Combined Clpp knockout and Lonp1 knockdown in mouse embryonic fibroblasts (1 to 324 of 649)

Immortalized mouse embryonic fibroblasts carrying a stable Clpp knockout were treated for 48 hours with an siRNA against Lonp1. They were compared with control fibroblasts treated with a non-targeting siRNA. This removes both major proteases of the mitochondrial matrix, ClpXP (of which CLPP is the proteolytic subunit) and LONP1.

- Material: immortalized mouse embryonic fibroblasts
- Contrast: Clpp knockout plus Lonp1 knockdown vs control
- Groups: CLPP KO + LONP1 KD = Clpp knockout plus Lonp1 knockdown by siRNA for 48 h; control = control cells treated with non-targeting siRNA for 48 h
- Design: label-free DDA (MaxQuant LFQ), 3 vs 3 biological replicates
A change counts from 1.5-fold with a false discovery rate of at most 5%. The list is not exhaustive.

Of 3866 proteins tested, 332 were higher and 317 lower in “CLPP KO + LONP1 KD” than in “control”.

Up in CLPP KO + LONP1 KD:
Antiviral innate immune response effector IFIT1 (Ifit1): 20×; Mixed lineage kinase domain-like protein (Mlkl): 16×; NADH dehydrogenase [ubiquinone] iron-sulfur protein 2, mitochondrial (Ndufs2): 12×; NADH dehydrogenase [ubiquinone] 1 beta subcomplex subunit 9 (Ndufb9): 7.8×; Large ribosomal subunit protein uL13m (Mrpl13): 6.9×; Large ribosomal subunit protein bL28m (Mrpl28): 5.9×; Ubiquitin-like protein ISG15 (Isg15): 5.6×; Large ribosomal subunit protein uL22m (Mrpl22): 5.3×; NADH dehydrogenase [ubiquinone] iron-sulfur protein 3, mitochondrial (Ndufs3): 4.1×; NADH dehydrogenase [ubiquinone] flavoprotein 1, mitochondrial (Ndufv1): 3.6×; NADH dehydrogenase [ubiquinone] 1 alpha subcomplex subunit 6 (Ndufa6): 3.5×; NADH dehydrogenase [ubiquinone] iron-sulfur protein 8, mitochondrial (Ndufs8): 3.4×; Large ribosomal subunit protein bL21m (Mrpl21): 3.3×; Receptor-interacting serine/threonine-protein kinase 3 (Ripk3): 3.2×; Cytochrome b-c1 complex subunit 1, mitochondrial (Uqcrc1): 3.1×; Large ribosomal subunit protein uL24m (Mrpl24): 3.1×.
NADH dehydrogenase [ubiquinone] 1 alpha subcomplex subunit 2 (Ndufa2): 3×; Large ribosomal subunit protein bL9m (Mrpl9): 3×; NADH dehydrogenase [ubiquinone] 1 alpha subcomplex subunit 9, mitochondrial (Ndufa9): 2.9×; Succinate--CoA ligase [GDP-forming] subunit beta, mitochondrial (Suclg2): 2.9×; Mitochondrial-processing peptidase subunit beta (Pmpcb): 2.8×; Coiled-coil and C2 domain-containing protein 1B (Cc2d1b): 2.8×; Carbonic anhydrase 13 (Ca13): 2.8×; DnaJ homolog subfamily A member 3, mitochondrial (Dnaja3): 2.7×; Interferon-activable protein 204 (Ifi204): 2.7×; NFU1 iron-sulfur cluster scaffold homolog, mitochondrial (Nfu1): 2.6×; Guanylate-binding protein 3 (Gbp3): 2.6×; CUGBP Elav-like family member 2 (Celf2): 2.6×; Small ribosomal subunit protein bS6m (Mrps6): 2.5×; Small ribosomal subunit protein uS2m (Mrps2): 2.5×; Endothelin-converting enzyme 1 (Ece1): 2.4×; Gamma-interferon-inducible lysosomal thiol reductase (Ifi30): 2.4×.
Protein FAM83H (Fam83h): 2.4×; Inosine triphosphate pyrophosphatase (Itpa): 2.4×; NADH dehydrogenase [ubiquinone] 1 alpha subcomplex subunit 10, mitochondrial (Ndufa10): 2.4×; Nocturnin (Noct): 2.4×; Succinate dehydrogenase assembly factor 2, mitochondrial (Sdhaf2): 2.3×; Large ribosomal subunit protein mL38 (Mrpl38): 2.3×; Argininosuccinate synthase (Ass1): 2.3×; Heat shock protein 75 kDa, mitochondrial (Trap1): 2.3×; [Pyruvate dehydrogenase (acetyl-transferring)] kinase isozyme 3, mitochondrial (Pdk3): 2.3×; Small ribosomal subunit protein mS22 (Mrps22): 2.3×; NADH-ubiquinone oxidoreductase 75 kDa subunit, mitochondrial (Ndufs1): 2.2×; Glutaminase kidney isoform, mitochondrial (Gls): 2.2×; Tubulin alpha-4A chain (Tuba4a): 2.2×; Protein PML (Pml): 2.2×; High mobility group protein HMGI-C (Hmga2): 2.2×; Long-chain specific acyl-CoA dehydrogenase, mitochondrial (Acadl): 2.2×.
Protein mono-ADP-ribosyltransferase PARP9 (Parp9): 2.2×; ATP synthase peripheral stalk subunit b, mitochondrial (Atp5pb): 2.2×; Syntaxin-binding protein 1 (Stxbp1): 2.2×; Large ribosomal subunit protein uL14m (Mrpl14): 2.1×; Propionyl-CoA carboxylase beta chain, mitochondrial (Pccb): 2.1×; Small ribosomal subunit protein uS9m (Mrps9): 2.1×; Signal transducer and activator of transcription 1 (Stat1): 2.1×; Large ribosomal subunit protein uL3m (Mrpl3): 2.1×; Glucosamine-6-phosphate deaminase 1 (Gnpda1): 2.1×; Interferon-activable protein 211 (Ifi211): 2.1×; Dystrobrevin beta (Dtnb): 2.1×; Small ribosomal subunit protein bS16m (Mrps16): 2.1×; Small ribosomal subunit protein mS25 (Mrps25): 2.1×; Succinate dehydrogenase [ubiquinone] flavoprotein subunit, mitochondrial (Sdha): 2×; Small ribosomal subunit protein uS10m (Mrps10): 2×; Large ribosomal subunit protein uL10m (Mrpl10): 2×.
Polymerase delta-interacting protein 2 (Poldip2): 2×; ATP-dependent clpX-like chaperone, mitochondrial (Clpx): 2×; Growth factor receptor-bound protein 10 (Grb10): 2×; HSPB1-associated protein 1 (Hspbap1): 2×; Elongation factor G, mitochondrial (Gfm1): 2×; NADH dehydrogenase [ubiquinone] flavoprotein 2, mitochondrial (Ndufv2): 2×; Syntaxin-binding protein 2 (Stxbp2): 2×; Large ribosomal subunit protein mL39 (Mrpl39): 2×; E3 ubiquitin-protein ligase RNF213 (Rnf213): 2×; Electron transfer flavoprotein subunit alpha, mitochondrial (Etfa): 2×; Large ribosomal subunit protein uL4m (Mrpl4): 1.9×; V-type proton ATPase subunit H (Atp6v1h): 1.9×; Ferrochelatase, mitochondrial (Fech): 1.9×; ATP synthase F(1) complex catalytic subunit beta, mitochondrial (Atp5f1b): 1.9×; Schlafen family member 9 (Slfn9): 1.9×; Four and a half LIM domains protein 1 (Fhl1): 1.9×.
Tyrosine--tRNA ligase, mitochondrial (Yars2): 1.9×.

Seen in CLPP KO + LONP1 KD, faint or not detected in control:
Interferon-induced helicase C domain-containing protein 1 (Ifih1): 3/3 replicates; 2'-5'-oligoadenylate synthase-like protein 1 (Oasl1): 3/3 replicates; Thy-1 membrane glycoprotein (Thy1): 3/3 replicates; NADH dehydrogenase [ubiquinone] iron-sulfur protein 7, mitochondrial (Ndufs7): 3/3 replicates; Rotatin (Rttn): 3/3 replicates; Epidermal growth factor receptor kinase substrate 8-like protein 2 (Eps8l2): 3/3 replicates; Myosin light chain kinase, smooth muscle (Mylk): 3/3 replicates; Large ribosomal subunit protein uL16m (Mrpl16): 3/3 replicates; Large ribosomal subunit protein uL2m (Mrpl2): 3/3 replicates; Glycine amidinotransferase, mitochondrial (Gatm): 3/3 replicates; EGF-containing fibulin-like extracellular matrix protein 1 (Efemp1): 3/3 replicates; Folliculin-interacting protein 2 (Fnip2): 3/3 replicates; Carnitine O-acetyltransferase (Crat): 3/3 replicates.
5-aminolevulinate synthase, non-specific, mitochondrial (Alas1): 3/3 replicates; Adrenodoxin, mitochondrial (Fdx1): 3/3 replicates; 2'-5'-oligoadenylate synthase 1A (Oas1a): 3/3 replicates; Acyl-coenzyme A thioesterase 2, mitochondrial (Acot2): 3/3 replicates; Coenzyme Q-binding protein COQ10 homolog B, mitochondrial (Coq10b): 3/3 replicates; Sterile alpha motif domain-containing protein 9-like (Samd9l): 3/3 replicates; DIS3-like exonuclease 2 (Dis3l2): 3/3 replicates; NFX1-type zinc finger-containing protein 1 (Znfx1): 3/3 replicates; COX assembly mitochondrial protein 2 homolog (Cmc2): 3/3 replicates; E3 ubiquitin-protein ligase RNF181 (Rnf181): 3/3 replicates; Putative divalent cation/proton antiporter TMEM165 (Tmem165): 3/3 replicates; Golgin subfamily A member 4 (Golga4): 3/3 replicates; GrpE protein homolog 2, mitochondrial (Grpel2): 3/3 replicates.
Muscleblind-like protein 2 (Mbnl2): 3/3 replicates; Coronin-7 (Coro7): 3/3 replicates; Sorting and assembly machinery component 50 homolog (Samm50): 3/3 replicates; DNA/RNA-binding protein KIN17 (Kin): 3/3 replicates; MAGUK p55 subfamily member 2 (Mpp2): 3/3 replicates; DNA polymerase epsilon subunit 3 (Pole3): 3/3 replicates; SHC-transforming protein 1 (Shc1): 3/3 replicates; NADH dehydrogenase [ubiquinone] 1 alpha subcomplex subunit 5 (Ndufa5): 3/3 replicates; Ubiquinol-cytochrome c reductase complex assembly factor 2 (Uqcc2): 3/3 replicates; Dehydrogenase/reductase SDR family member 4 (Dhrs4): 3/3 replicates; Mitochondrial import inner membrane translocase subunit Tim8 B (Timm8b): 3/3 replicates; Amyloid beta A4 precursor protein-binding family B member 1-interacting protein (Apbb1ip): 3/3 replicates; Katanin p80 WD40 repeat-containing subunit B1 (Katnb1): 3/3 replicates.
Interferon-induced protein with tetratricopeptide repeats 3 (Ifit3): 3/3 replicates; Charged multivesicular body protein 1a (Chmp1a): 3/3 replicates; Small ribosomal subunit protein mS40 (Mrps18b): 3/3 replicates; Heat shock protein beta-8 (Hspb8): 3/3 replicates; GEM-interacting protein (Gmip): 3/3 replicates; N-acetyl-D-glucosamine kinase (Nagk): 3/3 replicates; E3 ubiquitin-protein ligase DTX3L (Dtx3l): 3/3 replicates; Protein Hook homolog 2 (Hook2): 3/3 replicates; Cyclic AMP-dependent transcription factor ATF-7 (Atf7): 3/3 replicates; All trans-polyprenyl-diphosphate synthase PDSS1 (Pdss1): 3/3 replicates; Large ribosomal subunit protein uL30m (Mrpl30): 3/3 replicates; 2-methoxy-6-polyprenyl-1,4-benzoquinol methylase, mitochondrial (Coq5): 3/3 replicates; Formin-binding protein 1-like (Fnbp1l): 3/3 replicates.
Mediator of RNA polymerase II transcription subunit 13 (Med13): 3/3 replicates; Large ribosomal subunit protein uL18m (Mrpl18): 3/3 replicates; Protein tyrosine phosphatase type IVA 2 (Ptp4a2): 3/3 replicates; Poly(rC)-binding protein 4 (Pcbp4): 3/3 replicates; Complex I intermediate-associated protein 30, mitochondrial (Ndufaf1): 3/3 replicates; Nucleus accumbens-associated protein 1 (Nacc1): 3/3 replicates; Charged multivesicular body protein 1B1 (Chmp1b1/Chmp1b2): 3/3 replicates; Small ribosomal subunit protein uS14m (Mrps14): 3/3 replicates; tRNA methyltransferase 10 homolog C (Trmt10c): 3/3 replicates; Glutaredoxin-2, mitochondrial (Glrx2): 3/3 replicates; Kinetochore protein Nuf2 (Nuf2): 3/3 replicates; E3 SUMO-protein ligase PIAS4 (Pias4): 3/3 replicates; Protein farnesyltransferase subunit beta (Fntb): 3/3 replicates.
Lysyl oxidase homolog 4 (Loxl4): 3/3 replicates; Dystrophin (Dmd): 3/3 replicates; NADPH-dependent 3-demethoxyubiquinone 3-hydroxylase, mitochondrial (Coq7): 3/3 replicates; Zinc finger protein 830 (Znf830): 3/3 replicates; Nibrin (Nbn): 3/3 replicates; N(6)-adenosine-methyltransferase catalytic subunit METTL3 (Mettl3): 3/3 replicates; Centrosomal protein of 170 kDa protein B (Cep170b): 3/3 replicates; Protein numb homolog (Numb): 3/3 replicates; YEATS domain-containing protein 4 (Yeats4): 3/3 replicates; Eukaryotic translation initiation factor 2 subunit 3, Y-linked (Eif2s3y): 3/3 replicates; Oxidoreductase NAD-binding domain-containing protein 1 (Oxnad1): 3/3 replicates; Intersectin-2 (Itsn2): 3/3 replicates; Trimethyllysine dioxygenase, mitochondrial (Tmlhe): 3/3 replicates.
Microtubule-associated protein RP/EB family member 3 (Mapre3): 3/3 replicates; Small ribosomal subunit protein uS15m (Mrps15): 3/3 replicates; ERI1 exoribonuclease 3 (Eri3): 3/3 replicates.

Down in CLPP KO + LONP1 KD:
Reticulocalbin-3 (Rcn3): 6.6×; Coactosin-like protein (Cotl1): 6.5×; Collagen alpha-1(I) chain (Col1a1): 6.4×; Creatine kinase B-type (Ckb): 6.1×; Collagen alpha-1(V) chain (Col5a1): 5.5×; C-type mannose receptor 2 (Mrc2): 5.5×; Epidermal growth factor receptor (Egfr): 4.8×; Myristoylated alanine-rich C-kinase substrate (Marcks): 4.8×; Transgelin (Tagln): 3.8×; RNA-binding protein Ro60 (RO60): 3.3×; Multiple inositol polyphosphate phosphatase 1 (Minpp1): 3×; Fibronectin (Fn1): 2.9×; Collagen alpha-2(I) chain (Col1a2): 2.9×; Putative hydrolase DDAH2 (Ddah2): 2.8×; Disabled homolog 2 (Dab2): 2.7×; Matrix metalloproteinase-14 (Mmp14): 2.6×; Procollagen C-endopeptidase enhancer 1 (Pcolce): 2.6×; Allograft inflammatory factor 1-like (Aif1l): 2.5×; Tyrosine--tRNA ligase, cytoplasmic (Yars1): 2.5×; Myosin regulatory light polypeptide 9 (Myl9): 2.4×; Lactadherin (Mfge8): 2.4×; Tubulin beta-2B chain (Tubb2b): 2.4×; Spermatogenesis-associated serine-rich protein 2 (Spats2): 2.4×; SPARC (Sparc): 2.3×; Alpha-crystallin B chain (Cryab): 2.3×; Ribosomal protein eL22-like 1 (Rpl22l1): 2.3×; Laminin subunit beta-1 (Lamb1): 2.2×; Ubiquitin-protein ligase E3A (Ube3a): 2.2×; Methionine aminopeptidase 2 (Metap2): 2.2×; Leucine zipper protein 1 (Luzp1): 2.2×.
Mitochondrial import receptor subunit TOM34 (Tomm34): 2.2×; Importin-7 (Ipo7): 2.1×; Endoplasmic reticulum-Golgi intermediate compartment protein 1 (Ergic1): 2.1×; Transmembrane protein 263 (Tmem263): 2.1×; Girdin (Ccdc88a): 2.1×; Stearoyl-CoA desaturase 2 (Scd2/Scd3/Scd4): 2.1×; Palladin (Palld): 2.1×; Gap junction alpha-1 protein (Gja1): 2.1×; Sodium-coupled neutral amino acid symporter 2 (Slc38a2): 2×; Serine/threonine-protein kinase PAK 1 (Pak1): 2×; Prolyl 4-hydroxylase subunit alpha-2 (P4ha2): 2×; Heat shock protein beta-1 (Hspb1): 2×; Biglycan (Bgn): 2×; MORF4 family-associated protein 1 (Mrfap1): 1.9×; Protein O-mannosyl-transferase TMTC3 (Tmtc3): 1.9×; Myc box-dependent-interacting protein 1 (Bin1): 1.9×; Calponin-2 (Cnn2): 1.9×; Zyxin (Zyx): 1.9×; Cullin-7 (Cul7): 1.9×; Protein LTV1 homolog (Ltv1): 1.9×; Lysosomal acid lipase/cholesteryl ester hydrolase (Lipa): 1.8×; Nitric oxide synthase-interacting protein (Nosip): 1.8×; Myeloid-associated differentiation marker (Myadm): 1.8×; Adapter Sh3bgrl (Sh3bgrl): 1.8×; Acyl-CoA (8-3)-desaturase (Fads1): 1.8×; Signal peptidase complex catalytic subunit SEC11A (Sec11a): 1.8×; Histone H1.5 (H1-5): 1.8×; SHC SH2 domain-binding protein 1 (Shcbp1): 1.8×; FMR1-interacting protein NUFIP2 (Nufip2): 1.8×; YTH domain-containing family protein 3 (Ythdf3): 1.8×.
Follistatin-related protein 1 (Fstl1): 1.8×; Retinoid-inducible serine carboxypeptidase (Scpep1): 1.8×; Actin, alpha cardiac muscle 1 (Actc1/Acta1): 1.8×; Eukaryotic translation initiation factor 4E-binding protein 2 (Eif4ebp2): 1.8×; Cell surface glycoprotein MUC18 (Mcam): 1.8×; DNA polymerase alpha catalytic subunit (Pola1): 1.8×; BTB/POZ domain-containing protein KCTD5 (Kctd5): 1.7×; Septin-5 (Septin5): 1.7×; ERO1-like protein alpha (Ero1a): 1.7×; Long-chain-fatty-acid--CoA ligase 4 (Acsl4): 1.7×; Pyridoxal kinase (Pdxk): 1.7×; Peptidyl-prolyl cis-trans isomerase FKBP10 (Fkbp10): 1.7×; Peptidyl-prolyl cis-trans isomerase FKBP11 (Fkbp11): 1.7×; Na(+)/H(+) exchange regulatory cofactor NHE-RF2 (Nherf2): 1.7×; CTP synthase 2 (Ctps2): 1.7×; Fatty acid-binding protein 5 (Fabp5): 1.7×; Signal peptidase complex subunit 2 (Spcs2): 1.7×; LRP chaperone MESD (Mesd): 1.7×; Lanosterol 14-alpha demethylase (Cyp51a1): 1.7×; TBC1 domain family member 8B (Tbc1d8b): 1.7×; Parafibromin (Cdc73): 1.7×.

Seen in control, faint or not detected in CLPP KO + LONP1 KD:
Lon protease homolog, mitochondrial (Lonp1): 3/3 replicates; Protein enabled homolog (Enah): 3/3 replicates; Hydroxysteroid dehydrogenase-like protein 2 (Hsdl2): 3/3 replicates; ATP-dependent Clp protease proteolytic subunit, mitochondrial (Clpp): 3/3 replicates; ATPase PAAT (Paat): 3/3 replicates; Platelet-derived growth factor receptor beta (Pdgfrb): 3/3 replicates; Tubulin beta-3 chain (Tubb3): 3/3 replicates; Ubiquitin carboxyl-terminal hydrolase 48 (Usp48): 3/3 replicates; 1,5-anhydro-D-fructose reductase (Akr1e2): 3/3 replicates; Serine/threonine-protein kinase DCLK1 (Dclk1): 3/3 replicates; Collagen alpha-1(VI) chain (Col6a1): 3/3 replicates; MAP kinase-activated protein kinase 2 (Mapkapk2): 3/3 replicates; Peroxidasin homolog (Pxdn): 3/3 replicates; 5'-3' exonuclease PLD3 (Pld3): 3/3 replicates; Thrombospondin-1 (Thbs1): 3/3 replicates; Unconventional myosin-VIIa (Myo7a): 3/3 replicates; Rho GTPase-activating protein 17 (Arhgap17): 3/3 replicates.
PRKC apoptosis WT1 regulator protein (Pawr): 3/3 replicates; Ribosome biogenesis protein NSA2 homolog (Nsa2): 3/3 replicates; Guanine nucleotide-binding protein G(I)/G(S)/G(O) subunit gamma-5 (Gng5): 3/3 replicates; Rho-related GTP-binding protein RhoG (Rhog): 3/3 replicates; Protein transport protein Sec61 subunit beta (Sec61b): 3/3 replicates; CAP-Gly domain-containing linker protein 2 (Clip2): 3/3 replicates; Glutathione S-transferase Mu 2 (Gstm2): 3/3 replicates; StAR-related lipid transfer protein 4 (Stard4): 3/3 replicates; Glutathione S-transferase theta-3 (Gstt3): 3/3 replicates; Discoidin domain-containing receptor 2 (Ddr2): 3/3 replicates; Glutathione S-transferase theta-1 (Gstt1): 3/3 replicates; Protein Abitram (Abitram): 3/3 replicates; DnaJ homolog subfamily A member 4 (Dnaja4): 3/3 replicates; Monoacylglycerol lipase ABHD6 (Abhd6): 3/3 replicates; Signal peptidase complex subunit 3 (Spcs3): 3/3 replicates; ER membrane protein complex subunit 5 (Mmgt1): 3/3 replicates; WD repeat-containing protein 44 (Wdr44): 3/3 replicates.
Septin-6 (Septin6): 3/3 replicates; COMM domain-containing protein 4 (Commd4): 3/3 replicates; Vesicle-associated membrane protein 7 (Vamp7): 3/3 replicates; Zinc finger matrin-type protein 2 (Zmat2): 3/3 replicates; Cellular retinoic acid-binding protein 1 (Crabp1): 3/3 replicates; RNA-binding protein 4 (Rbm4/Rbm4b): 3/3 replicates; Collagen alpha-1(XII) chain (Col12a1): 3/3 replicates; Phosphatidylinositol 4,5-bisphosphate 3-kinase catalytic subunit beta isoform (Pik3cb): 3/3 replicates; tRNA pseudouridine synthase Pus10 (Pus10): 3/3 replicates; Recombining binding protein suppressor of hairless (Rbpj): 3/3 replicates; RNA-binding protein 38 (Rbm38/Rbm24): 3/3 replicates; Charged multivesicular body protein 2a (Chmp2a): 3/3 replicates; Acid sphingomyelinase-like phosphodiesterase 3b (Smpdl3b): 3/3 replicates; DNA-directed RNA polymerase II subunit RPB11 (Polr2j): 3/3 replicates; Sacsin (Sacs): 3/3 replicates; Lysosomal phospholipase A and acyltransferase (Pla2g15): 3/3 replicates; Lysyl oxidase homolog 2 (Loxl2): 3/3 replicates.
ATPase MORC2A (Morc2a): 3/3 replicates; Cyclin-dependent kinase 4 inhibitor B (Cdkn2b): 3/3 replicates; Plasminogen activator inhibitor 1 (Serpine1): 3/3 replicates; Retinol-binding protein 1 (Rbp1): 3/3 replicates; FYVE, RhoGEF and PH domain-containing protein 3 (Fgd3): 3/3 replicates; SKA complex subunit 1 (Ska1): 3/3 replicates; Transmembrane protein 176B (Tmem176b): 3/3 replicates; BAG family molecular chaperone regulator 5 (Bag5): 3/3 replicates; CCN family member 2 (Ccn2): 3/3 replicates; Nucleoside diphosphate kinase homolog 7 (Nme7): 3/3 replicates; Probable ATP-dependent RNA helicase DDX52 (Ddx52): 3/3 replicates; Centromere protein V (Cenpv): 3/3 replicates; Ubiquitin thioesterase otulin (Otulin): 3/3 replicates; ER degradation-enhancing alpha-mannosidase-like protein 3 (Edem3): 3/3 replicates; Migration and invasion enhancer 1 (Mien1): 3/3 replicates; Intron Large complex component GCFC2 (Gcfc2): 3/3 replicates; MICAL-like protein 2 (Micall2): 3/3 replicates.
Cysteine-rich protein 1 (Crip1): 3/3 replicates; Gamma-tubulin complex component 3 (Tubgcp3): 3/3 replicates; Guanine nucleotide-binding protein subunit beta-4 (Gnb4): 3/3 replicates; Inositol hexakisphosphate and diphosphoinositol-pentakisphosphate kinase 2 (Ppip5k2): 3/3 replicates; Urokinase plasminogen activator surface receptor (Plaur): 3/3 replicates; Ral GTPase-activating protein subunit beta (Ralgapb): 3/3 replicates; Zinc finger MYM-type protein 2 (Zmym2): 3/3 replicates; Vacuolar protein sorting-associated protein 37B (Vps37b): 3/3 replicates; Neprilysin (Mme): 3/3 replicates; Ras-related protein Rab-12 (Rab12): 3/3 replicates; Large ribosomal subunit protein mL54 (Mrpl54): 3/3 replicates; Cystatin-C (Cst3): 3/3 replicates; Transcriptional enhancer factor TEF-1 (Tead1): 3/3 replicates.

The increases combine interferon-stimulated proteins (IFIT1, ISG15, IFI204, MDA5) with complex I subunits and mitochondrial ribosomal proteins. Collagens, fibronectin and SPARC fall. Neither CLPP nor LONP1 was detected, and because the knockout is a separately established line, part of the change may reflect line differences.